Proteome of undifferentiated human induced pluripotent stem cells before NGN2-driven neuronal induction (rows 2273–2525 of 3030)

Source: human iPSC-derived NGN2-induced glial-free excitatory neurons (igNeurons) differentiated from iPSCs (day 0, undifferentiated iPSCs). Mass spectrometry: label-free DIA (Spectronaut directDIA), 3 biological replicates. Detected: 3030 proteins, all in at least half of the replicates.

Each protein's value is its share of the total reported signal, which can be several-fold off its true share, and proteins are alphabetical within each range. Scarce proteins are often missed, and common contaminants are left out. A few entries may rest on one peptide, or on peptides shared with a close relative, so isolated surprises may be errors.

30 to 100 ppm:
• ADNP
• ANAPC7
• AQR
• ARHGEF7
• ASH2L
• ASMTL
• ATP12A
• ATP2B1
• ATP6AP1
• ATP6V1D
• ATP6V1E1
• B2M
• BAIAP2L1
• BCAT2
• BCKDHB
• C12orf57
• CALU
• CDK7
• CDKAL1
• CLU
• CPT2
• CSNK1E
• DAPK1
• DBR1
• DCXR
• DHFR
• DOLPP1
• FAM98B
• GEMIN4
• GINS3
• GSK3A
• L2HGDH
• MB21D2
• MRPL37
• MRPS18A
• NBEA
• NCK2
• NIT1
• NOC4L
• NRBP1
• OSBPL9
• PARD6B
• PCYOX1L
• PDS5B
• PDXP
• PHPT1
• PIK3C2A
• PPCS
• PSMD9
• PTRH2
• RAB6A
• RIF1
• ROR1
• SACM1L
• SEH1L
• SETD3
• SMAP1
• SMARCAD1
• SQLE
• STAM
• STXBP1
• SYNJ2BP
• TMED2
• TPM2
• TRNT1
• TTC38
• VWA8
• WAPL
• XIRP2
• ZNF281

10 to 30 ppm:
• AATF
• ABRAXAS2
• ACAA1
• ACAD9
• ACSL1
• AGTPBP1
• AKAP8L
• ALG1
• AMPD2
• APIP
• ARID1A
• ASRGL1
• ATAT1
• ATG4B
• ATG7
• BID
• BIRC6
• BMS1
• BUB1
• CADM4
• CAMSAP3
• CASK
• CD200
• CD59
• CDK5
• CDKN2AIP
• CHD8
• CHID1
• CIAO1
• CKAP2
• COASY
• CORO7
• CRELD1
• CTBP1
• CTCF
• CUL4A
• CWC15
• CYB5R1
• CYFIP1
• DCLK1
• DDAH1
• DDX54
• DHPS
• DHTKD1
• DHX57
• DIS3L2
• DNM3
• ECSIT
• EEA1
• EFHD2
• EIF2B2
• ENO3
• EPN2
• EXD2
• EXOC2
• EXOC5
• EXOC6B
• EXOSC3
• FAM162A
• FAM169A
• FAM177A1
• FANCI
• FARP1
• FLAD1
• GIT1
• GLYR1
• GNL2
• GNPNAT1
• GOLGA2
• GPD1L
• GRIPAP1
• HIBADH
• IDH3B
• IGBP1
• IPO11
• IPO8
• KIDINS220
• KIFC1
• KNOP1
• KYAT1
• L1CAM
• LAGE3
• LRRN1
• LYAR
• MAP1A
• MAP2K6
• MAPK8
• MARK2
• MCTS1
• MEAK7
• MFN1
• MGST3
• MPP2
• MRPL44
• MVP
• MYO1C
• NAA35
• NDUFA5
• NDUFAF3
• NEDD4L
• NEFM
• NFU1
• NIBAN2
• NISCH
• NMD3
• NT5C2
• NUBP2
• NUDCD3
• NUDT3
• NUP88
• ORC3
• OSBPL8
• PCCA
• PCYT1A
• PHF6
• PICK1
• POGLUT2
• POLD2
• POLR1B
• PPOX
• PRKAA1
• PRKAG1
• PTBP3
• PTPN9
• PUM1
• RAB35
• RAB3GAP1
• RANBP6
• RAP1GAP2
• RAP2A
• RASA1
• RBBP5
• RBKS
• RBM47
• RCN2
• RDX
• RECQL
• RELCH
• RHOG
• RNASEH2B
• RPAP1
• RPRD1B
• RPS6KA1
• RUFY1
• SARM1
• SCLY
• SCPEP1
• SCYL1
• SEC16A
• SEPTIN6
• SLC25A12
• SLC25A22
• SLC27A4
• SLC4A7
• SNF8
• SNX9
• SPATS2L
• SPECC1L
• STOM
• STXBP2
• SUMO2
• SYN1
• SYT11
• TDRKH
• TKFC
• TLE1
• TMEM30A
• TOMM34
• TP53I11
• TRAFD1
• TRIM2
• TSG101
• TTI2
• TTK
• TXLNA
• UBE2G1
• UTP6
• VCPIP1
• WASHC4
• WDR6
• WTAP
• ZC2HC1A
• ZNF217